## Proteome of resting human blood neutrophils (rows 1–147 of 2061)

Neutrophils were isolated from the whole blood of healthy volunteers by magnetic negative selection with red cell depletion, and cells from three donors were pooled before lysis. Whole-cell lysates were measured by label-free data-independent acquisition mass spectrometry without activation.

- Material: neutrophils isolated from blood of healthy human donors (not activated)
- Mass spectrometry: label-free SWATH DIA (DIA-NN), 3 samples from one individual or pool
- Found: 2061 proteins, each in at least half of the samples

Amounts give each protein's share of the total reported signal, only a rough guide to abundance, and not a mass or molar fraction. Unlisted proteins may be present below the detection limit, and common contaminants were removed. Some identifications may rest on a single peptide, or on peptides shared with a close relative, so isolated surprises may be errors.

{"Rank": 1, "Symbol": "DEFA3", "Accession": "P59666", "Protein": "Neutrophil defensin 3", "Abundance (ppm)": 400000}
{"Rank": 2, "Symbol": "ELANE", "Accession": "P08246", "Protein": "Neutrophil elastase", "Abundance (ppm)": 33000}
{"Rank": 3, "Symbol": "MPO", "Accession": "P05164", "Protein": "Myeloperoxidase", "Abundance (ppm)": 30000}
{"Rank": 4, "Symbol": "LTF", "Accession": "P02788", "Protein": "Lactotransferrin", "Abundance (ppm)": 29000}
{"Rank": 5, "Symbol": "CTSG", "Accession": "P08311", "Protein": "Cathepsin G", "Abundance (ppm)": 25000}
{"Rank": 6, "Symbol": "AZU1", "Accession": "P20160", "Protein": "Azurocidin", "Abundance (ppm)": 20000}
{"Rank": 7, "Symbol": "S100A9", "Accession": "P06702", "Protein": "Protein S100-A9", "Abundance (ppm)": 18000}
{"Rank": 8, "Symbol": "ACTG1/ACTA1", "Accession": "P63261", "Protein": "Actin, cytoplasmic 2", "Abundance (ppm)": 15000}
{"Rank": 9, "Symbol": "ITGAM", "Accession": "P11215", "Protein": "Integrin alpha-M", "Abundance (ppm)": 14000}
{"Rank": 10, "Symbol": "LCN2", "Accession": "P80188", "Protein": "Neutrophil gelatinase-associated lipocalin", "Abundance (ppm)": 13000}
{"Rank": 11, "Symbol": "S100A8", "Accession": "P05109", "Protein": "Protein S100-A8", "Abundance (ppm)": 13000}
{"Rank": 12, "Symbol": "GAPDH", "Accession": "P04406", "Protein": "Glyceraldehyde-3-phosphate dehydrogenase", "Abundance (ppm)": 12000}
{"Rank": 13, "Symbol": "ENO1", "Accession": "P06733", "Protein": "Alpha-enolase", "Abundance (ppm)": 6500}
{"Rank": 14, "Symbol": "PRTN3", "Accession": "P24158", "Protein": "Myeloblastin", "Abundance (ppm)": 6500}
{"Rank": 15, "Symbol": "POTEF/ACTG1/ACTA1", "Accession": "A5A3E0", "Protein": "POTE ankyrin domain family member F", "Abundance (ppm)": 6500}
{"Rank": 16, "Symbol": "H2BC12/H2BC12L/H2BC5/…", "Accession": "O60814", "Protein": "Histone H2B type 1-K", "Abundance (ppm)": 6400}
{"Rank": 17, "Symbol": "LYZ", "Accession": "P61626", "Protein": "Lysozyme C", "Abundance (ppm)": 6100}
{"Rank": 18, "Symbol": "GPI", "Accession": "P06744", "Protein": "Glucose-6-phosphate isomerase", "Abundance (ppm)": 5500}
{"Rank": 19, "Symbol": "PFN1", "Accession": "P07737", "Protein": "Profilin-1", "Abundance (ppm)": 5500}
{"Rank": 20, "Symbol": "S100P", "Accession": "P25815", "Protein": "Protein S100-P", "Abundance (ppm)": 5400}
{"Rank": 21, "Symbol": "RPS27A", "Accession": "P62979", "Protein": "Ubiquitin-ribosomal protein eS31 fusion protein", "Abundance (ppm)": 5300}
{"Rank": 22, "Symbol": "CAP1", "Accession": "Q01518", "Protein": "Adenylyl cyclase-associated protein 1", "Abundance (ppm)": 5100}
{"Rank": 23, "Symbol": "TKT", "Accession": "P29401", "Protein": "Transketolase", "Abundance (ppm)": 4900}
{"Rank": 24, "Symbol": "VIM", "Accession": "P08670", "Protein": "Vimentin", "Abundance (ppm)": 4600}
{"Rank": 25, "Symbol": "LCP1", "Accession": "P13796", "Protein": "Plastin-2", "Abundance (ppm)": 4400}
{"Rank": 26, "Symbol": "RETN", "Accession": "Q9HD89", "Protein": "Resistin", "Abundance (ppm)": 4300}
{"Rank": 27, "Symbol": "PPIA", "Accession": "P62937", "Protein": "Peptidyl-prolyl cis-trans isomerase A", "Abundance (ppm)": 4200}
{"Rank": 28, "Symbol": "CAMP", "Accession": "P49913", "Protein": "Cathelicidin antimicrobial peptide", "Abundance (ppm)": 4000}
{"Rank": 29, "Symbol": "CEACAM1/CEACAM8", "Accession": "P13688", "Protein": "Cell adhesion molecule CEACAM1", "Abundance (ppm)": 3800}
{"Rank": 30, "Symbol": "MMP9", "Accession": "P14780", "Protein": "Matrix metalloproteinase-9", "Abundance (ppm)": 3800}
{"Rank": 31, "Symbol": "ARHGDIB", "Accession": "P52566", "Protein": "Rho GDP-dissociation inhibitor 2", "Abundance (ppm)": 3800}
{"Rank": 32, "Symbol": "BPI", "Accession": "P17213", "Protein": "Bactericidal permeability-increasing protein", "Abundance (ppm)": 3600}
{"Rank": 33, "Symbol": "MIF", "Accession": "P14174", "Protein": "Macrophage migration inhibitory factor", "Abundance (ppm)": 3300}
{"Rank": 34, "Symbol": "RNASE3", "Accession": "P12724", "Protein": "Eosinophil cationic protein", "Abundance (ppm)": 3200}
{"Rank": 35, "Symbol": "SERPINB1", "Accession": "P30740", "Protein": "Leukocyte elastase inhibitor", "Abundance (ppm)": 3100}
{"Rank": 36, "Symbol": "LDHA", "Accession": "P00338", "Protein": "L-lactate dehydrogenase A chain", "Abundance (ppm)": 2900}
{"Rank": 37, "Symbol": "RAB13/RAB15/RAB8A/…", "Accession": "P51153", "Protein": "Ras-related protein Rab-13", "Abundance (ppm)": 2900}
{"Rank": 38, "Symbol": "CORO1A", "Accession": "P31146", "Protein": "Coronin-1A", "Abundance (ppm)": 2800}
{"Rank": 39, "Symbol": "GSN", "Accession": "P06396", "Protein": "Gelsolin", "Abundance (ppm)": 2600}
{"Rank": 40, "Symbol": "CAT", "Accession": "P04040", "Protein": "Catalase", "Abundance (ppm)": 2500}
{"Rank": 41, "Symbol": "WDR1", "Accession": "O75083", "Protein": "WD repeat-containing protein 1", "Abundance (ppm)": 2500}
{"Rank": 42, "Symbol": "ITGB2", "Accession": "P05107", "Protein": "Integrin beta-2", "Abundance (ppm)": 2200}
{"Rank": 43, "Symbol": "ANXA3", "Accession": "P12429", "Protein": "Annexin A3", "Abundance (ppm)": 2200}
{"Rank": 44, "Symbol": "TPI1", "Accession": "P60174", "Protein": "Triosephosphate isomerase", "Abundance (ppm)": 2100}
{"Rank": 45, "Symbol": "PGAM1", "Accession": "P18669", "Protein": "Phosphoglycerate mutase 1", "Abundance (ppm)": 2000}
{"Rank": 46, "Symbol": "RAP1B/RAP1A", "Accession": "P61224", "Protein": "Ras-related protein Rap-1b", "Abundance (ppm)": 2000}
{"Rank": 47, "Symbol": "LTA4H", "Accession": "P09960", "Protein": "Leukotriene A-4 hydrolase", "Abundance (ppm)": 2000}
{"Rank": 48, "Symbol": "PGLYRP1", "Accession": "O75594", "Protein": "Peptidoglycan recognition protein 1", "Abundance (ppm)": 1900}
{"Rank": 49, "Symbol": "RHOC/RHOA", "Accession": "P08134", "Protein": "Rho-related GTP-binding protein RhoC", "Abundance (ppm)": 1900}
{"Rank": 50, "Symbol": "PGK1", "Accession": "P00558", "Protein": "Phosphoglycerate kinase 1", "Abundance (ppm)": 1900}
{"Rank": 51, "Symbol": "GSTP1", "Accession": "P09211", "Protein": "Glutathione S-transferase P", "Abundance (ppm)": 1900}
{"Rank": 52, "Symbol": "CEACAM6", "Accession": "P40199", "Protein": "Cell adhesion molecule CEACAM6", "Abundance (ppm)": 1800}
{"Rank": 53, "Symbol": "PYGL/PYGB/PYGM", "Accession": "P06737", "Protein": "Glycogen phosphorylase, liver form", "Abundance (ppm)": 1800}
{"Rank": 54, "Symbol": "HP", "Accession": "P00738", "Protein": "Haptoglobin", "Abundance (ppm)": 1800}
{"Rank": 55, "Symbol": "CDA", "Accession": "P32320", "Protein": "Cytidine deaminase", "Abundance (ppm)": 1700}
{"Rank": 56, "Symbol": "ALOX5AP", "Accession": "P20292", "Protein": "Arachidonate 5-lipoxygenase-activating protein", "Abundance (ppm)": 1700}
{"Rank": 57, "Symbol": "OLFM4", "Accession": "Q6UX06", "Protein": "Olfactomedin-4", "Abundance (ppm)": 1700}
{"Rank": 58, "Symbol": "ARPC4", "Accession": "P59998", "Protein": "Actin-related protein 2/3 complex subunit 4", "Abundance (ppm)": 1700}
{"Rank": 59, "Symbol": "RNASE2", "Accession": "P10153", "Protein": "Non-secretory ribonuclease", "Abundance (ppm)": 1700}
{"Rank": 60, "Symbol": "ACTN4/ACTN1/ACTN2", "Accession": "O43707", "Protein": "Alpha-actinin-4", "Abundance (ppm)": 1600}
{"Rank": 61, "Symbol": "TXN", "Accession": "P10599", "Protein": "Thioredoxin", "Abundance (ppm)": 1600}
{"Rank": 62, "Symbol": "ALB", "Accession": "P02768", "Protein": "Albumin", "Abundance (ppm)": 1600}
{"Rank": 63, "Symbol": "ALDOA", "Accession": "P04075", "Protein": "Fructose-bisphosphate aldolase A", "Abundance (ppm)": 1500}
{"Rank": 64, "Symbol": "GNA13", "Accession": "Q14344", "Protein": "Guanine nucleotide-binding protein subunit alpha-13", "Abundance (ppm)": 1500}
{"Rank": 65, "Symbol": "CHI3L1", "Accession": "P36222", "Protein": "Chitinase-3-like protein 1", "Abundance (ppm)": 1500}
{"Rank": 66, "Symbol": "MYL12B/MYL9", "Accession": "O14950", "Protein": "Myosin regulatory light chain 12B", "Abundance (ppm)": 1500}
{"Rank": 67, "Symbol": "PRDX5", "Accession": "P30044", "Protein": "Peroxiredoxin-5, mitochondrial", "Abundance (ppm)": 1500}
{"Rank": 68, "Symbol": "HMGB2", "Accession": "P26583", "Protein": "High mobility group protein B2", "Abundance (ppm)": 1500}
{"Rank": 69, "Symbol": "ARHGDIA", "Accession": "P52565", "Protein": "Rho GDP-dissociation inhibitor 1", "Abundance (ppm)": 1400}
{"Rank": 70, "Symbol": "ARPC2", "Accession": "O15144", "Protein": "Actin-related protein 2/3 complex subunit 2", "Abundance (ppm)": 1400}
{"Rank": 71, "Symbol": "CD63", "Accession": "P08962", "Protein": "CD63 antigen", "Abundance (ppm)": 1400}
{"Rank": 72, "Symbol": "TALDO1", "Accession": "P37837", "Protein": "Transaldolase", "Abundance (ppm)": 1400}
{"Rank": 73, "Symbol": "CEACAM8", "Accession": "P31997", "Protein": "Cell adhesion molecule CEACAM8", "Abundance (ppm)": 1400}
{"Rank": 74, "Symbol": "ARPC5", "Accession": "O15511", "Protein": "Actin-related protein 2/3 complex subunit 5", "Abundance (ppm)": 1400}
{"Rank": 75, "Symbol": "ALDOC", "Accession": "P09972", "Protein": "Fructose-bisphosphate aldolase C", "Abundance (ppm)": 1300}
{"Rank": 76, "Symbol": "H3C1/H3-3A/H3-4/…", "Accession": "P68431", "Protein": "Histone H3.1", "Abundance (ppm)": 1300}
{"Rank": 77, "Symbol": "MYH9", "Accession": "P35579", "Protein": "Myosin-9", "Abundance (ppm)": 1300}
{"Rank": 78, "Symbol": "BST1", "Accession": "Q10588", "Protein": "ADP-ribosyl cyclase/cyclic ADP-ribose hydrolase 2", "Abundance (ppm)": 1300}
{"Rank": 79, "Symbol": "ITGB5", "Accession": "P18084", "Protein": "Integrin beta-5", "Abundance (ppm)": 1300}
{"Rank": 80, "Symbol": "ACTR3", "Accession": "P61158", "Protein": "Actin-related protein 3", "Abundance (ppm)": 1300}
{"Rank": 81, "Symbol": "MYADM", "Accession": "Q96S97", "Protein": "Myeloid-associated differentiation marker", "Abundance (ppm)": 1200}
{"Rank": 82, "Symbol": "CALM1/CALM2/CALM3", "Accession": "P0DP23", "Protein": "Calmodulin-1", "Abundance (ppm)": 1200}
{"Rank": 83, "Symbol": "CRYGC/CRYGB/CRYGA", "Accession": "P07315", "Protein": "Gamma-crystallin C", "Abundance (ppm)": 1200}
{"Rank": 84, "Symbol": "MMP8", "Accession": "P22894", "Protein": "Neutrophil collagenase", "Abundance (ppm)": 1200}
{"Rank": 85, "Symbol": "H1-5", "Accession": "P16401", "Protein": "Histone H1.5", "Abundance (ppm)": 1100}
{"Rank": 86, "Symbol": "PSAP", "Accession": "P07602", "Protein": "Prosaposin", "Abundance (ppm)": 1100}
{"Rank": 87, "Symbol": "ARPC3", "Accession": "O15145", "Protein": "Actin-related protein 2/3 complex subunit 3", "Abundance (ppm)": 1100}
{"Rank": 88, "Symbol": "FCGR3A", "Accession": "P08637", "Protein": "Low affinity immunoglobulin gamma Fc region receptor III-A", "Abundance (ppm)": 1100}
{"Rank": 89, "Symbol": "PNP", "Accession": "P00491", "Protein": "Purine nucleoside phosphorylase", "Abundance (ppm)": 1100}
{"Rank": 90, "Symbol": "ACTN1", "Accession": "P12814", "Protein": "Alpha-actinin-1", "Abundance (ppm)": 1100}
{"Rank": 91, "Symbol": "H2BC20P/H2BC19P/H2BC26", "Accession": "Q6DN03", "Protein": "Putative histone H2B type 2-C", "Abundance (ppm)": 1100}
{"Rank": 92, "Symbol": "PGD", "Accession": "P52209", "Protein": "6-phosphogluconate dehydrogenase, decarboxylating", "Abundance (ppm)": 1100}
{"Rank": 93, "Symbol": "YWHAQ/YWHAB/SFN/…", "Accession": "P27348", "Protein": "14-3-3 protein theta", "Abundance (ppm)": 1000}
{"Rank": 94, "Symbol": "CLC", "Accession": "Q05315", "Protein": "Galectin-10", "Abundance (ppm)": 1000}
{"Rank": 95, "Symbol": "CHIT1", "Accession": "Q13231", "Protein": "Chitotriosidase-1", "Abundance (ppm)": 1000}
{"Rank": 96, "Symbol": "CALR", "Accession": "P27797", "Protein": "Calreticulin", "Abundance (ppm)": 1000}
{"Rank": 97, "Symbol": "MYL6", "Accession": "P60660", "Protein": "Myosin light polypeptide 6", "Abundance (ppm)": 990}
{"Rank": 98, "Symbol": "GYG1", "Accession": "P46976", "Protein": "Glycogenin-1", "Abundance (ppm)": 980}
{"Rank": 99, "Symbol": "PKM", "Accession": "P14618", "Protein": "Pyruvate kinase PKM", "Abundance (ppm)": 980}
{"Rank": 100, "Symbol": "FLNA", "Accession": "P21333", "Protein": "Filamin-A", "Abundance (ppm)": 940}
{"Rank": 101, "Symbol": "ACTA1", "Accession": "P68133", "Protein": "Actin, alpha skeletal muscle", "Abundance (ppm)": 930}
{"Rank": 102, "Symbol": "ACTR2", "Accession": "P61160", "Protein": "Actin-related protein 2", "Abundance (ppm)": 920}
{"Rank": 103, "Symbol": "RAB7A", "Accession": "P51149", "Protein": "Ras-related protein Rab-7a", "Abundance (ppm)": 910}
{"Rank": 104, "Symbol": "MDH1", "Accession": "P40925", "Protein": "Malate dehydrogenase, cytoplasmic", "Abundance (ppm)": 900}
{"Rank": 105, "Symbol": "GSTO1", "Accession": "P78417", "Protein": "Glutathione S-transferase omega-1", "Abundance (ppm)": 900}
{"Rank": 106, "Symbol": "PTPRC", "Accession": "P08575", "Protein": "Receptor-type tyrosine-protein phosphatase C", "Abundance (ppm)": 890}
{"Rank": 107, "Symbol": "CYBA", "Accession": "P13498", "Protein": "Cytochrome b-245 light chain", "Abundance (ppm)": 870}
{"Rank": 108, "Symbol": "RAB11B", "Accession": "Q15907", "Protein": "Ras-related protein Rab-11B", "Abundance (ppm)": 860}
{"Rank": 109, "Symbol": "MYL6B/MYL6", "Accession": "P14649", "Protein": "Myosin light chain 6B", "Abundance (ppm)": 860}
{"Rank": 110, "Symbol": "ICAM3", "Accession": "P32942", "Protein": "Intercellular adhesion molecule 3", "Abundance (ppm)": 850}
{"Rank": 111, "Symbol": "S100A6", "Accession": "P06703", "Protein": "Protein S100-A6", "Abundance (ppm)": 840}
{"Rank": 112, "Symbol": "MSN", "Accession": "P26038", "Protein": "Moesin", "Abundance (ppm)": 840}
{"Rank": 113, "Symbol": "AP1G1", "Accession": "O43747", "Protein": "AP-1 complex subunit gamma-1", "Abundance (ppm)": 830}
{"Rank": 114, "Symbol": "NAMPT", "Accession": "P43490", "Protein": "Nicotinamide phosphoribosyltransferase", "Abundance (ppm)": 820}
{"Rank": 115, "Symbol": "H2AC21", "Accession": "Q8IUE6", "Protein": "Histone H2A type 2-B", "Abundance (ppm)": 820}
{"Rank": 116, "Symbol": "CRISP3", "Accession": "P54108", "Protein": "Cysteine-rich secretory protein 3", "Abundance (ppm)": 810}
{"Rank": 117, "Symbol": "ARG1", "Accession": "P05089", "Protein": "Arginase-1", "Abundance (ppm)": 800}
{"Rank": 118, "Symbol": "ORM1", "Accession": "P02763", "Protein": "Alpha-1-acid glycoprotein 1", "Abundance (ppm)": 750}
{"Rank": 119, "Symbol": "P4HB", "Accession": "P07237", "Protein": "Protein disulfide-isomerase", "Abundance (ppm)": 730}
{"Rank": 120, "Symbol": "DEFA4", "Accession": "P12838", "Protein": "Defensin alpha 4", "Abundance (ppm)": 720}
{"Rank": 121, "Symbol": "LMNA/LMNB1/LMNB2", "Accession": "P02545", "Protein": "Prelamin-A/C", "Abundance (ppm)": 720}
{"Rank": 122, "Symbol": "NME1/NME2", "Accession": "P15531", "Protein": "Nucleoside diphosphate kinase A", "Abundance (ppm)": 710}
{"Rank": 123, "Symbol": "LSP1", "Accession": "P33241", "Protein": "Lymphocyte-specific protein 1", "Abundance (ppm)": 690}
{"Rank": 124, "Symbol": "FCGR3B/FCGR3A", "Accession": "O75015", "Protein": "Low affinity immunoglobulin gamma Fc region receptor III-B", "Abundance (ppm)": 690}
{"Rank": 125, "Symbol": "BASP1", "Accession": "P80723", "Protein": "Brain acid soluble protein 1", "Abundance (ppm)": 670}
{"Rank": 126, "Symbol": "APMAP", "Accession": "Q9HDC9", "Protein": "Adipocyte plasma membrane-associated protein", "Abundance (ppm)": 660}
{"Rank": 127, "Symbol": "HK2/HK3", "Accession": "P52789", "Protein": "Hexokinase-2", "Abundance (ppm)": 660}
{"Rank": 128, "Symbol": "LDHB", "Accession": "P07195", "Protein": "L-lactate dehydrogenase B chain", "Abundance (ppm)": 650}
{"Rank": 129, "Symbol": "RHOG", "Accession": "P84095", "Protein": "Rho-related GTP-binding protein RhoG", "Abundance (ppm)": 650}
{"Rank": 130, "Symbol": "VAT1", "Accession": "Q99536", "Protein": "Synaptic vesicle membrane protein VAT-1 homolog", "Abundance (ppm)": 640}
{"Rank": 131, "Symbol": "S100A4", "Accession": "P26447", "Protein": "Protein S100-A4", "Abundance (ppm)": 630}
{"Rank": 132, "Symbol": "LASP1", "Accession": "Q14847", "Protein": "LIM and SH3 domain protein 1", "Abundance (ppm)": 630}
{"Rank": 133, "Symbol": "G6PD", "Accession": "P11413", "Protein": "Glucose-6-phosphate 1-dehydrogenase", "Abundance (ppm)": 620}
{"Rank": 134, "Symbol": "TPM3", "Accession": "P06753", "Protein": "Tropomyosin alpha-3 chain", "Abundance (ppm)": 600}
{"Rank": 135, "Symbol": "HSPA1A/HSPA1B/HSPA1L", "Accession": "P0DMV8", "Protein": "Heat shock 70 kDa protein 1A", "Abundance (ppm)": 600}
{"Rank": 136, "Symbol": "MACROH2A1", "Accession": "O75367", "Protein": "Core histone macro-H2A.1", "Abundance (ppm)": 590}
{"Rank": 137, "Symbol": "TPM1", "Accession": "P09493", "Protein": "Tropomyosin alpha-1 chain", "Abundance (ppm)": 590}
{"Rank": 138, "Symbol": "SH3BGRL", "Accession": "O75368", "Protein": "Adapter SH3BGRL", "Abundance (ppm)": 580}
{"Rank": 139, "Symbol": "RAB15", "Accession": "P59190", "Protein": "Ras-related protein Rab-15", "Abundance (ppm)": 560}
{"Rank": 140, "Symbol": "RTN4", "Accession": "Q9NQC3", "Protein": "Reticulon-4", "Abundance (ppm)": 560}
{"Rank": 141, "Symbol": "RAN", "Accession": "P62826", "Protein": "GTP-binding nuclear protein Ran", "Abundance (ppm)": 560}
{"Rank": 142, "Symbol": "LAMP1", "Accession": "P11279", "Protein": "Lysosome-associated membrane glycoprotein 1", "Abundance (ppm)": 550}
{"Rank": 143, "Symbol": "ANXA1", "Accession": "P04083", "Protein": "Annexin A1", "Abundance (ppm)": 550}
{"Rank": 144, "Symbol": "PPIB", "Accession": "P23284", "Protein": "Peptidyl-prolyl cis-trans isomerase B", "Abundance (ppm)": 540}
{"Rank": 145, "Symbol": "CLIC1", "Accession": "O00299", "Protein": "Chloride intracellular channel protein 1", "Abundance (ppm)": 530}
{"Rank": 146, "Symbol": "VNN2", "Accession": "O95498", "Protein": "Pantetheine hydrolase VNN2", "Abundance (ppm)": 530}
{"Rank": 147, "Symbol": "PRDX6", "Accession": "P30041", "Protein": "Peroxiredoxin-6", "Abundance (ppm)": 520}

The top of the list is made up of granule proteins from all granule classes: azurophil (defensin 3, elastase, myeloperoxidase, cathepsin G, azurocidin, proteinase 3), specific (lactotransferrin, lipocalin 2, cathelicidin) and gelatinase (MMP9). Defensin 3 stands far above everything else, partly because its peptides are shared with the near-identical defensin 1. A little eosinophil cationic protein points to minor eosinophil carryover in the pool. The replicates are technical repeats of a single pool from three donors, so they do not capture donor-to-donor variation.